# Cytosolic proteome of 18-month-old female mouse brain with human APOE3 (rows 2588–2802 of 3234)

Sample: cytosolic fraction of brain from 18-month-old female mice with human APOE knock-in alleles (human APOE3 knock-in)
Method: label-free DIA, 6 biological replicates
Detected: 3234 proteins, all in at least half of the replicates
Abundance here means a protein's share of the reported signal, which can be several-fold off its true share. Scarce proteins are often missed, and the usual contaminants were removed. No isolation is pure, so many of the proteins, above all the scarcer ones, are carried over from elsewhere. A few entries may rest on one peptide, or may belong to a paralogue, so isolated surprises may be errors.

Rank,Gene,Protein,Share (ppm),Usual location
2588,Vps36,Vacuolar protein-sorting-associated protein 36,19,cytoplasm and endosome
2589,Cmtr1,Cap-specific mRNA (nucleoside-2'-O-)-methyltransferase 1,19,nucleus
2590,Snrpa1,U2 small nuclear ribonucleoprotein A',19,nucleus
2591,Stat3,Signal transducer and activator of transcription 3,19,cytoplasm and nucleus
2592,Ikbkb,Inhibitor of nuclear factor kappa-B kinase subunit beta,19,cytoplasm and nucleus
2593,Atp5me,"ATP synthase F(0) complex subunit e, mitochondrial",19,mitochondrion
2594,Pcp2,Purkinje cell protein 2,19,
2595,Lamp1,Lysosome-associated membrane glycoprotein 1,19,lysosome and endosome membrane
2596,Gnas,Guanine nucleotide-binding protein G(s) subunit alpha isoforms XLas,19,cell membrane and apical cell membrane
2597,Sars2,"Serine--tRNA ligase, mitochondrial",19,mitochondrion
2598,Snap23,Synaptosomal-associated protein 23,19,cell membrane and synapse
2599,Nanp,N-acylneuraminate-9-phosphatase,19,
2600,Zdhhc17,Palmitoyltransferase ZDHHC17,19,Golgi and cytoplasmic vesicle membrane
2601,Rbm39,RNA-binding protein 39,19,nucleus
2602,Ppp4r3a,Serine/threonine-protein phosphatase 4 regulatory subunit 3A,19,cytoplasm and cytoskeleton
2603,Thtpa,Thiamine-triphosphatase,19,cytoplasm
2604,Plxna4,Plexin-A4,19,cell membrane
2605,Ndel1,Nuclear distribution protein nudE-like 1,19,cytoplasm and cytoskeleton
2606,Tubgcp2,Gamma-tubulin complex component 2,19,cytoplasm and cytoskeleton
2607,Tnik,Traf2 and NCK-interacting protein kinase,19,nucleus and cytoplasm
2608,Cutc,Copper homeostasis protein cutC homolog,18,cytoplasm and nucleus
2609,Mecp2,Methyl-CpG-binding protein 2,18,nucleus
2610,Ogfod1,Prolyl 3-hydroxylase OGFOD1,18,cytoplasm and nucleus
2611,Arpc1b,Actin-related protein 2/3 complex subunit 1B,18,cytoplasm and cytoskeleton
2612,Dnah8,Dynein axonemal heavy chain 8,18,cytoplasm and cytoskeleton
2613,Cyld,Ubiquitin carboxyl-terminal hydrolase CYLD,18,cytoplasm and perinuclear region
2614,Bpifb9a,Vomeromodulin,18,secreted
2615,Slc7a14,Solute carrier family 7 member 14,18,lysosome
2616,Nap1l5,Nucleosome assembly protein 1-like 5,18,nucleus
2617,Cacna1e,Voltage-dependent R-type calcium channel subunit alpha-1E,18,membrane
2618,Fuca1,Tissue alpha-L-fucosidase,18,lysosome
2619,Msrb2,"Methionine-R-sulfoxide reductase B2, mitochondrial",18,mitochondrion
2620,Atg16l1,Autophagy-related protein 16-1,18,cytoplasm and preautophagosomal structure membrane
2621,Hectd1,E3 ubiquitin-protein ligase HECTD1,18,
2622,Ccdc9,Coiled-coil domain-containing protein 9,18,
2623,Actn2,Alpha-actinin-2,18,cytoplasm and myofibril
2624,Rims1,Regulating synaptic membrane exocytosis protein 1,18,cell membrane and synapse
2625,Sardh,"Sarcosine dehydrogenase, mitochondrial",18,mitochondrion
2626,Sf3b2,Splicing factor 3B subunit 2,18,nucleus
2627,Gpsm1,G-protein-signaling modulator 1,18,cytoplasm and cytosol
2628,Jup,Junction plakoglobin,18,cell junction and adherens junction
2629,Pex5,Peroxisomal targeting signal 1 receptor,18,cytoplasm and cytosol
2630,Efr3a,Protein EFR3 homolog A,18,cell membrane and cytoplasm
2631,Qtrt1,Queuine tRNA-ribosyltransferase catalytic subunit 1,18,cytoplasm and mitochondrion
2632,Adcy9,Adenylate cyclase type 9,18,cell membrane
2633,Arhgap5,Rho GTPase-activating protein 5,18,cytoplasm and cell membrane
2634,Abracl,Costars family protein ABRACL,18,
2635,Cops7b,COP9 signalosome complex subunit 7b,18,cytoplasm and nucleus
2636,Prdx4,Peroxiredoxin-4,18,cytoplasm and endoplasmic reticulum
2637,Astn1,Astrotactin-1,18,cell membrane and perikaryon
2638,Dus3l,tRNA-dihydrouridine(47) synthase [NAD(P)(+)]-like,17,
2639,Tmem163,Transmembrane protein 163,17,cytoplasmic vesicle and secretory vesicle
2640,Jpt2,Jupiter microtubule associated homolog 2,17,cytoplasm and nucleus
2641,Pam,Peptidyl-glycine alpha-amidating monooxygenase,17,cytoplasmic vesicle and secretory vesicle membrane
2642,Castor2,Cytosolic arginine sensor for mTORC1 subunit 2,17,cytoplasm and cytosol
2643,Trappc6b,Trafficking protein particle complex subunit 6B,17,Golgi and endoplasmic reticulum
2644,Ccdc124,Coiled-coil domain-containing protein 124,17,cytoplasm and cytoskeleton
2645,Clcn6,H(+)/Cl(-) exchange transporter 6,17,late endosome membrane
2646,Hcn2,Potassium/sodium hyperpolarization-activated cyclic nucleotide-gated channel 2,17,cell membrane
2647,Lamp2,Lysosome-associated membrane glycoprotein 2,17,lysosome and endosome membrane
2648,Atg5,Autophagy protein 5,17,cytoplasm and preautophagosomal structure membrane
2649,Tns1,Tensin-1,17,cell surface and cell junction
2650,Appl2,DCC-interacting protein 13-beta,17,early endosome membrane and nucleus
2651,Vti1b,Vesicle transport through interaction with t-SNAREs homolog 1B,17,early endosome membrane and late endosome membrane
2652,Nufip2,FMR1-interacting protein NUFIP2,17,nucleus and cytoplasm
2653,Carns1,Carnosine synthase 1,17,
2654,Tmx1,Thioredoxin-related transmembrane protein 1,17,endoplasmic reticulum and mitochondrion
2655,Angel2,Protein angel homolog 2,17,
2656,Elp3,Elongator complex protein 3,17,cytoplasm and nucleus
2657,Ca1,Carbonic anhydrase 1,17,cytoplasm
2658,Serpina3k,Serine protease inhibitor A3K,17,secreted
2659,Armcx3,Armadillo repeat-containing X-linked protein 3,17,mitochondrion and cytoplasm
2660,Washc2,WASH complex subunit 2,17,early endosome membrane and cell membrane
2661,Krt19,"Keratin, type I cytoskeletal 19",17,
2662,Asph,Aspartyl/asparaginyl beta-hydroxylase,17,endoplasmic reticulum and sarcoplasmic reticulum membrane
2663,Ppp1r12a,Protein phosphatase 1 regulatory subunit 12A,17,cytoplasm and cytoskeleton
2664,Reep1,Receptor expression-enhancing protein 1,17,membrane and mitochondrion
2665,Vps33b,Vacuolar protein sorting-associated protein 33B,17,late endosome membrane and lysosome
2666,Mecr,"Enoyl-[acyl-carrier-protein] reductase, mitochondrial",17,mitochondrion
2667,Fmr1,Fragile X messenger ribonucleoprotein 1,17,cytoplasm and cytoplasmic ribonucleoprotein granule
2668,Slc6a7,Sodium-dependent proline transporter,17,synaptic cell membrane
2669,Ppp1r14a,Protein phosphatase 1 regulatory subunit 14A,16,cytoplasm
2670,Pcnt,Pericentrin,16,cytoplasm and cytoskeleton
2671,Slc9a1,Sodium/hydrogen exchanger 1,16,cell membrane and basolateral cell membrane
2672,Plaat3,Phospholipase A and acyltransferase 3,16,cell membrane and cytoplasm
2673,Lsm2,U6 snRNA-associated Sm-like protein LSm2,16,nucleus
2674,Pde4d,"3',5'-cyclic-AMP phosphodiesterase 4D",16,cytoplasm and membrane
2675,Ssr4,Translocon-associated protein subunit delta,16,endoplasmic reticulum
2676,Fga,Fibrinogen alpha chain,16,secreted
2677,Sec14l1,SEC14-like protein 1,16,cytoplasm and Golgi
2678,Rprd1b,Regulation of nuclear pre-mRNA domain-containing protein 1B,16,nucleus
2679,Dnajc7,DnaJ homolog subfamily C member 7,16,cytoplasm and nucleus
2680,Dhrs7,Dehydrogenase/reductase SDR family member 7,16,endoplasmic reticulum
2681,Rap1a,Ras-related protein Rap-1A,16,cell membrane and cell junction
2682,Tjp1,Tight junction protein 1,16,cell membrane and cell junction
2683,Ppp4c,Serine/threonine-protein phosphatase 4 catalytic subunit,16,cytoplasm and nucleus
2684,Arf2,ADP-ribosylation factor 2,16,Golgi
2685,Luzp1,Leucine zipper protein 1,16,cytoplasm and cytoskeleton
2686,Inmt,Indolethylamine N-methyltransferase,16,cytoplasm
2687,Sort1,Sortilin,16,Golgi and endosome membrane
2688,Scg3,Secretogranin-3,16,cytoplasmic vesicle and secretory vesicle
2689,Tusc2,Tumor suppressor candidate 2,16,
2690,Pter,N-acetyltaurine hydrolase,16,cytoplasm and cytosol
2691,Eif2b5,Translation initiation factor eIF2B subunit epsilon,16,cytoplasm and cytosol
2692,Tprkb,EKC/KEOPS complex subunit Tprkb,16,cytoplasm and cytosol
2693,Rpl35,Large ribosomal subunit protein uL29,16,cytoplasm
2694,Scoc,Short coiled-coil protein,16,Golgi and cytoplasm
2695,Nrdc,Nardilysin,16,mitochondrion and cell projection
2696,Gabbr1,Gamma-aminobutyric acid type B receptor subunit 1,16,cell membrane and postsynaptic cell membrane
2697,Pank2,"Pantothenate kinase 2, mitochondrial",16,cytoplasm and cytosol
2698,Map2k7,Dual specificity mitogen-activated protein kinase kinase 7,16,nucleus and cytoplasm
2699,Abhd16a,Phosphatidylserine lipase ABHD16A,16,membrane
2700,Rhoc,Rho-related GTP-binding protein RhoC,16,cell membrane and cleavage furrow
2701,Anxa4,Annexin A4,16,zymogen granule membrane
2702,Retreg3,Reticulophagy regulator 3,16,endoplasmic reticulum
2703,Stum,Protein stum homolog,16,membrane
2704,Uqcrq,Cytochrome b-c1 complex subunit 8,16,mitochondrion
2705,Rfk,Riboflavin kinase,16,cytoplasm
2706,Tns3,Tensin-3,16,cell junction and focal adhesion
2707,Tubgcp3,Gamma-tubulin complex component 3,16,cytoplasm and cytoskeleton
2708,Dek,Protein DEK,16,nucleus
2709,Ubr3,E3 ubiquitin-protein ligase UBR3,16,membrane
2710,Bcl2l13,Bcl-2-like protein 13,16,mitochondrion
2711,Cenpv,Centromere protein V,15,chromosome and centromere
2712,Shank3,SH3 and multiple ankyrin repeat domains protein 3,15,cytoplasm and synapse
2713,Ipo11,Importin-11,15,cytoplasm and nucleus
2714,Scn2a,Sodium channel protein type 2 subunit alpha,15,cell membrane
2715,Arhgap17,Rho GTPase-activating protein 17,15,membrane and cytoplasm
2716,Gstt3,Glutathione S-transferase theta-3,15,cytoplasm
2717,Nup93,Nuclear pore complex protein Nup93,15,nucleus and nuclear pore complex
2718,Rab2b,Ras-related protein Rab-2B,15,cell membrane and endoplasmic reticulum
2719,Hycc2,Hyccin 2,15,cytoplasm and cytosol
2720,Stim1,Stromal interaction molecule 1,15,cell membrane and endoplasmic reticulum
2721,Rftn2,Raftlin-2,15,cell membrane
2722,Mapkapk5,MAP kinase-activated protein kinase 5,15,cytoplasm and nucleus
2723,Wdfy3,WD repeat and FYVE domain-containing protein 3,15,nucleus and cytoplasm
2724,Mlst8,Target of rapamycin complex subunit LST8,15,lysosome and cytoplasm
2725,Pdlim5,PDZ and LIM domain protein 5,15,postsynaptic density and presynapse
2726,Isca1,"Iron-sulfur cluster assembly 1 homolog, mitochondrial",15,mitochondrion
2727,Ndufs8,"NADH dehydrogenase [ubiquinone] iron-sulfur protein 8, mitochondrial",15,mitochondrion
2728,Tceal5,Transcription elongation factor A protein-like 5,15,nucleus
2729,P2ry12,P2Y purinoceptor 12,15,cell membrane
2730,Trappc2l,Trafficking protein particle complex subunit 2-like protein,15,cytoplasm and perinuclear region
2731,Tbca,Tubulin-specific chaperone A,15,cytoplasm and cytoskeleton
2732,Gde1,Glycerophosphodiester phosphodiesterase 1,15,cell membrane and cytoplasmic vesicle membrane
2733,Ca14,Carbonic anhydrase 14,15,membrane
2734,Kctd8,BTB/POZ domain-containing protein KCTD8,15,presynaptic cell membrane and postsynaptic cell membrane
2735,Dglucy,"D-glutamate cyclase, mitochondrial",15,mitochondrion
2736,Gtf2i,General transcription factor II-I,15,cytoplasm and nucleus
2737,Pgm5,Phosphoglucomutase-like protein 5,15,cell junction and adherens junction
2738,Snu13,NHP2-like protein 1,15,nucleus and nucleolus
2739,Arl6ip5,PRA1 family protein 3,15,endoplasmic reticulum and cell membrane
2740,Itfg1,T-cell immunomodulatory protein,15,secreted and membrane
2741,Smarcd3,SWI/SNF-related matrix-associated actin-dependent regulator of chromatin subfamily D member 3,15,nucleus
2742,Rundc3a,RUN domain-containing protein 3A,15,
2743,Ogfr,Opioid growth factor receptor,15,cytoplasm and nucleus
2744,Tial1,Nucleolysin TIAR,15,nucleus and cytoplasm
2745,Frrs1l,DOMON domain-containing protein FRRS1L,15,cell membrane and synapse
2746,Arhgap26,Rho GTPase-activating protein 26,14,cell junction and focal adhesion
2747,Reps1,RalBP1-associated Eps domain-containing protein 1,14,membrane and clathrin-coated pit
2748,Tbc1d17,TBC1 domain family member 17,14,cytoplasmic vesicle and autophagosome
2749,Adgrl3,Adhesion G protein-coupled receptor L3,14,cell membrane and postsynaptic cell membrane
2750,Hspbp1,Hsp70-binding protein 1,14,
2751,Ssr1,Translocon-associated protein subunit alpha,14,endoplasmic reticulum
2752,Camsap1,Calmodulin-regulated spectrin-associated protein 1,14,cytoplasm and cytoskeleton
2753,Trp53i11,Tumor protein p53-inducible protein 11,14,membrane
2754,Ranbp2,E3 SUMO-protein ligase RanBP2,14,nucleus and nuclear pore complex
2755,Pycr2,Pyrroline-5-carboxylate reductase 2,14,cytoplasm and mitochondrion
2756,Mzt2,Mitotic-spindle organizing protein 2,14,cytoplasm and cytoskeleton
2757,Ilk,Scaffold protein ILK,14,cell junction and focal adhesion
2758,Tbce,Tubulin-specific chaperone E,14,cytoplasm and cytoskeleton
2759,Fxn,"Frataxin, mitochondrial",14,mitochondrion and cytoplasm
2760,Serpinh1,Serpin H1,14,endoplasmic reticulum
2761,Mien1,Migration and invasion enhancer 1,14,cytoplasm and cytosol
2762,Ppp6r1,Serine/threonine-protein phosphatase 6 regulatory subunit 1,14,cytoplasm
2763,Neo1,Neogenin,14,cell membrane
2764,Tstd3,Thiosulfate sulfurtransferase/rhodanese-like domain-containing protein 3,14,
2765,Hmgn5,High mobility group nucleosome-binding domain-containing protein 5,14,nucleus
2766,Mff,Mitochondrial fission factor,14,mitochondrion and peroxisome
2767,Ndufa9,"NADH dehydrogenase [ubiquinone] 1 alpha subcomplex subunit 9, mitochondrial",14,mitochondrion
2768,Dock7,Dedicator of cytokinesis protein 7,14,cell projection and axon
2769,Cryzl2,Quinone oxidoreductase-like protein 2,14,
2770,Rdh11,Retinol dehydrogenase 11,14,endoplasmic reticulum
2771,Skap2,Src kinase-associated phosphoprotein 2,14,cytoplasm
2772,Ubxn7,UBX domain-containing protein 7,14,nucleus
2773,Dnaja3,"DnaJ homolog subfamily A member 3, mitochondrial",14,mitochondrion and cytoplasm
2774,Dhrs1,Dehydrogenase/reductase SDR family member 1,14,endoplasmic reticulum
2775,Ramac,RNA guanine-N7 methyltransferase activating subunit,14,nucleus
2776,Agtpbp1,Cytosolic carboxypeptidase 1,14,cytoplasm and cytosol
2777,Ccdc93,Coiled-coil domain-containing protein 93,14,early endosome
2778,Crot,Peroxisomal carnitine O-octanoyltransferase,13,peroxisome
2779,Aftph,Aftiphilin,13,cytoplasm and perinuclear region
2780,Bzw2,eIF5-mimic protein 1,13,cytoplasm
2781,Vamp4,Vesicle-associated membrane protein 4,13,Golgi
2782,Tgm2,Protein-glutamine gamma-glutamyltransferase 2,13,cytoplasm and cytosol
2783,Bax,Apoptosis regulator BAX,13,mitochondrion and cytoplasm
2784,Dop1a,Protein DOP1A,13,Golgi
2785,Mrtfb,Myocardin-related transcription factor B,13,nucleus
2786,Spag7,Sperm-associated antigen 7,13,nucleus
2787,Ranbp9,Ran-binding protein 9,13,cytoplasm and cell membrane
2788,Eftud2,116 kDa U5 small nuclear ribonucleoprotein component,13,nucleus
2789,Htatsf1,17S U2 SnRNP complex component HTATSF1,13,nucleus and chromosome
2790,Emc2,ER membrane protein complex subunit 2,13,endoplasmic reticulum
2791,Csdc2,Cold shock domain-containing protein C2,13,nucleus and cytoplasm
2792,Elac2,Zinc phosphodiesterase ELAC protein 2,13,mitochondrion and nucleus
2793,H1-5,Histone H1.5,13,nucleus and chromosome
2794,Chmp6,Charged multivesicular body protein 6,13,endomembrane system and endosome membrane
2795,Trim46,Tripartite motif-containing protein 46,13,cell projection and axon
2796,Cc2d1a,Coiled-coil and C2 domain-containing protein 1A,13,cytoplasm and nucleus
2797,Hhatl,Protein-cysteine N-palmitoyltransferase HHAT-like protein,13,endoplasmic reticulum
2798,Dpp8,Dipeptidyl peptidase 8,13,cytoplasm
2799,Ltn1,E3 ubiquitin-protein ligase listerin,13,cytoplasm and cytosol
2800,Acsl4,Long-chain-fatty-acid--CoA ligase 4,13,mitochondrion and peroxisome
2801,Wdr77,Methylosome protein WDR77,13,nucleus and cytoplasm
2802,Sntb1,Beta-1-syntrophin,13,cell membrane and sarcolemma